# Human prostate cancer tissue versus benign prostatic hyperplasia: proteome differences

Fresh prostate tissues from radical prostatectomy were profiled by label-free LC-MS/MS. Tumours spanning all five Gleason-based grade groups are pooled here and compared with tissue from benign prostatic hyperplasia, a non-malignant enlargement of the gland dominated by fibromuscular stroma.

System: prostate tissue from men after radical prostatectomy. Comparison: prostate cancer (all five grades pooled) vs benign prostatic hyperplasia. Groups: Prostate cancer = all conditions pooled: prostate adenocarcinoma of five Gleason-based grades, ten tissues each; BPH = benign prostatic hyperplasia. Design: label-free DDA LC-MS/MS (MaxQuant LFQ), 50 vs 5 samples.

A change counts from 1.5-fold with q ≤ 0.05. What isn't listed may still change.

Of 713 proteins tested, 50 were higher and 83 lower in “Prostate cancer” than in “BPH”.

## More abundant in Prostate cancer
gene,protein_name,fold,replicates_agreeing,q
FASN,Fatty acid synthase,11×,49/50,6e-05
CLTC,Clathrin heavy chain 1,6.6×,49/50,3e-06
LDHA,L-lactate dehydrogenase A chain,3.7×,50/50,1e-07
UBE2N/UBE2NL,Ubiquitin-conjugating enzyme E2 N,3.4×,48/48,2e-07
POSTN,Periostin,3×,47/50,0.008
HSPE1,"10 kDa heat shock protein, mitochondrial",2.9×,48/49,0.001
BCAM,Basal cell adhesion molecule,2.8×,49/50,0.0004
GLO1,Lactoylglutathione lyase,2.6×,46/49,0.007
PTMA,Prothymosin alpha,2.5×,49/50,0.008
COX4I1,"Cytochrome c oxidase subunit 4 isoform 1, mitochondrial",2.4×,49/50,0.0004
AK2,"Adenylate kinase 2, mitochondrial",2.3×,49/50,0.0005
PDIA4,Protein disulfide-isomerase A4,2.2×,49/50,0.003
GOT2,"Aspartate aminotransferase, mitochondrial",2.2×,48/48,0.0003
ATP5F1B,"ATP synthase F(1) complex subunit beta, mitochondrial",2.2×,50/50,2e-07
NANS,N-acetylneuraminate-9-phosphate synthase,2.2×,47/50,0.008
LCP1,Plastin-2,2.1×,49/50,0.0004
KRT18,"Keratin, type I cytoskeletal 18",2×,47/50,0.03
RAB1A,Ras-related protein Rab-1A,2×,50/50,6e-05
UQCRC1,"Cytochrome b-c1 complex subunit 1, mitochondrial",2×,43/46,0.05
S100A10,Protein S100-A10,1.9×,36/36,0.02
CNDP2,Cytosolic non-specific dipeptidase,1.9×,47/50,0.003
HSPA9,"Stress-70 protein, mitochondrial",1.9×,48/50,0.003
SRSF1,Serine/arginine-rich splicing factor 1,1.9×,49/50,0.005
PRDX6,Peroxiredoxin-6,1.9×,46/50,0.009
PSAP,Prosaposin,1.9×,48/50,0.003
PLEC,Plectin,1.8×,48/50,0.0005
RHOA,Transforming protein RhoA,1.8×,48/50,0.0004
ALDH6A1,"Methylmalonate-semialdehyde/malonate-semialdehyde dehydrogenase [acylating], mitochondrial",1.8×,46/50,0.008
DDT/DDTL,D-dopachrome decarboxylase,1.8×,46/50,0.02
TBCA,Tubulin-specific chaperone A,1.8×,47/48,0.007
PCBP1,Poly(rC)-binding protein 1,1.8×,50/50,0.0006
EPRS1,Bifunctional glutamate/proline--tRNA ligase,1.7×,47/47,0.02
ACTN1,Alpha-actinin-1,1.7×,47/50,0.01
MYO1C,Unconventional myosin-Ic,1.7×,45/50,0.04
P4HB,Protein disulfide-isomerase,1.7×,50/50,0.0002
PA2G4,Proliferation-associated protein 2G4,1.7×,48/48,0.003
PRDX5,"Peroxiredoxin-5, mitochondrial",1.7×,48/50,0.004
DYNC1H1,Cytoplasmic dynein 1 heavy chain 1,1.7×,45/49,0.01
ATP5PO,"ATP synthase peripheral stalk subunit OSCP, mitochondrial",1.7×,48/50,0.01
PDLIM5,PDZ and LIM domain protein 5,1.7×,48/50,0.05
SPTBN1,"Spectrin beta chain, non-erythrocytic 1",1.6×,50/50,0.0003
KRT8,"Keratin, type II cytoskeletal 8",1.6×,46/50,0.02
TUFM,"Elongation factor Tu, mitochondrial",1.6×,48/50,0.004
GPI,Glucose-6-phosphate isomerase,1.6×,48/50,0.04
NME2/NME2P1,Nucleoside diphosphate kinase B,1.6×,50/50,0.0006
XRCC5,X-ray repair cross-complementing protein 5,1.6×,47/50,0.03
HSPA5,Endoplasmic reticulum chaperone BiP,1.6×,49/50,0.003
CCT7,T-complex protein 1 subunit eta,1.6×,46/48,0.008
RRBP1,Ribosome-binding protein 1,1.6×,48/50,0.03
RPS3,Small ribosomal subunit protein uS3,1.5×,46/50,0.02

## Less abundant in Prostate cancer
gene_name,protein,fold,replicates_agreeing,q
COL1A1,Collagen alpha-1(I) chain,15×,41/41,2e-07
S100A4,Protein S100-A4,6.7×,43/43,1e-05
COL1A2,Collagen alpha-2(I) chain,6.6×,50/50,4e-08
HNRNPA0,Heterogeneous nuclear ribonucleoprotein A0,5.2×,8/8,0.0001
RPS15,Small ribosomal subunit protein uS19,5.1×,3/3,0.003
OLFML1,Olfactomedin-like protein 1,5×,46/46,7e-07
SRSF2,Serine/arginine-rich splicing factor 2,5×,40/43,0.002
H4C1,Histone H4,4.2×,50/50,3e-06
APOH,Beta-2-glycoprotein 1,4.1×,46/47,6e-05
SERPINB6,Serpin B6,3.9×,9/9,0.007
CNN1,Calponin-1,3.8×,50/50,8e-06
DCN,Decorin,3.8×,50/50,1e-07
SMOC1,SPARC-related modular calcium-binding protein 1,3.7×,5/5,0.003
RPL12,Large ribosomal subunit protein uL11,3.5×,32/32,0.001
CALM3/CALM2/CALM1,Calmodulin-3,3.5×,49/49,2e-06
OLFML3,Olfactomedin-like protein 3,3.4×,18/18,0.0004
DBNL,Drebrin-like protein,3.3×,33/33,1e-06
SERPINC1,Antithrombin-III,3.2×,33/33,3e-05
PSMA2,Proteasome subunit alpha type-2,3.1×,37/38,0.0002
HBA1,Hemoglobin subunit alpha,2.9×,49/50,0.002
TOLLIP,Toll-interacting protein,2.8×,20/20,0.001
PLG,Plasminogen,2.8×,48/49,0.0005
PRCP,Lysosomal Pro-X carboxypeptidase,2.7×,28/32,0.03
MAP4,Microtubule-associated protein 4,2.6×,49/49,1e-05
ARPC1A,Actin-related protein 2/3 complex subunit 1A,2.5×,24/24,0.01
NES,Nestin,2.5×,29/31,0.003
PGAM1,Phosphoglycerate mutase 1,2.5×,50/50,2e-06
S100A6,Protein S100-A6,2.4×,46/49,0.02
SEPTIN2,Septin-2,2.4×,50/50,0.002
CAVIN1,Caveolae-associated protein 1,2.4×,41/42,0.002
TIMP1,Metalloproteinase inhibitor 1,2.4×,32/36,0.04
RPS19,Small ribosomal subunit protein eS19,2.3×,50/50,0.0001
MDH1,"Malate dehydrogenase, cytoplasmic",2.3×,49/50,0.0004
HBB,Hemoglobin subunit beta,2.3×,49/50,0.01
CFB,Complement factor B,2.3×,47/49,0.002
FGA,Fibrinogen alpha chain,2.2×,48/50,0.008
GNB2/GNB4,Guanine nucleotide-binding protein G(I)/G(S)/G(T) subunit beta-2,2.2×,49/50,6e-05
COL4A2,Collagen alpha-2(IV) chain,2.1×,6/6,0.02
RPS3A,Small ribosomal subunit protein eS1,2.1×,48/48,0.004
RPS28,Small ribosomal subunit protein eS28,2.1×,17/19,0.03
RTRAF,"RNA transcription, translation and transport factor protein",2.1×,41/43,0.02
LGALS1,Galectin-1,2.1×,48/50,0.009
COL14A1,Collagen alpha-1(XIV) chain,2×,49/50,0.0007
CPPED1,Serine/threonine-protein phosphatase CPPED1,2×,11/11,0.003
RBMX,"RNA-binding motif protein, X chromosome",2×,47/50,0.03
SMTN,Smoothelin,2×,48/49,0.006
FBN1,Fibrillin-1,2×,46/48,0.02
LGALS3BP,Galectin-3-binding protein,2×,46/50,0.04
CAPG,Macrophage-capping protein,1.9×,45/48,0.05
GLOD4,Glyoxalase domain-containing protein 4,1.9×,50/50,1e-05
CAVIN3,Caveolae-associated protein 3,1.9×,48/48,7e-05
PRKAR2B,cAMP-dependent protein kinase type II-beta regulatory subunit,1.9×,13/14,0.007
C7,Complement component C7,1.9×,34/39,0.05
PDLIM1,PDZ and LIM domain protein 1,1.9×,29/30,0.0009
CLU,Clusterin,1.9×,45/48,0.04
TUBB,Tubulin beta chain,1.9×,47/50,0.002
RPS10,Small ribosomal subunit protein eS10,1.9×,45/46,0.005
SORBS2,Sorbin and SH3 domain-containing protein 2,1.9×,18/20,0.05
DSTN,Destrin,1.8×,49/50,0.001
HSPB7,Heat shock protein beta-7,1.8×,19/21,0.05
ANXA7,Annexin A7,1.8×,50/50,0.0002
CES1,Liver carboxylesterase 1,1.8×,26/28,0.03
RPS17,Small ribosomal subunit protein eS17,1.8×,43/44,0.01
HMGB1/HMGB1P1,High mobility group protein B1,1.8×,47/50,0.008
PALLD,Palladin,1.8×,48/50,0.02
CRYAB,Alpha-crystallin B chain,1.8×,47/49,0.003
PPP1R7,Protein phosphatase 1 regulatory subunit 7,1.7×,30/31,0.01
H3-3A/H3-4,Histone H3.3,1.7×,41/47,0.04
RSU1,Ras suppressor protein 1,1.7×,48/50,0.009
FSCN1,Fascin,1.7×,19/19,0.003
PPP1R12A,Protein phosphatase 1 regulatory subunit 12A,1.7×,49/49,0.003
HNRNPR,Heterogeneous nuclear ribonucleoprotein R,1.7×,42/47,0.02
RPL30,Large ribosomal subunit protein eL30,1.7×,25/26,0.03
IDH3A,"Isocitrate dehydrogenase [NAD] subunit alpha, mitochondrial",1.7×,46/47,0.01
PRKAR1A,cAMP-dependent protein kinase type I-alpha regulatory subunit,1.7×,31/31,0.005
DPYSL3,Dihydropyrimidinase-related protein 3,1.7×,50/50,0.008
ALB,Albumin,1.6×,49/50,0.03
ACTR1A,Alpha-centractin,1.6×,43/45,0.009
SEPTIN7,Septin-7,1.6×,50/50,0.0003
RALY,RNA-binding protein Raly,1.6×,45/49,0.01
HSPB6,Heat shock protein beta-6,1.5×,45/50,0.03
LASP1,LIM and SH3 domain protein 1,1.5×,48/50,0.02
GAPDH,Glyceraldehyde-3-phosphate dehydrogenase,1.5×,50/50,0.003

Fatty acid synthase, a well-known marker of prostate cancer, is strongly higher in tumours, along with lactate dehydrogenase A and several mitochondrial respiratory and chaperone proteins. Collagen I, decorin, calponin-1 and other stromal proteins are lower, which likely reflects a larger share of epithelium in tumour tissue rather than changes within individual cells. Haemoglobin and plasma proteins such as plasminogen and antithrombin-III are also lower, so differences in blood content between samples contribute.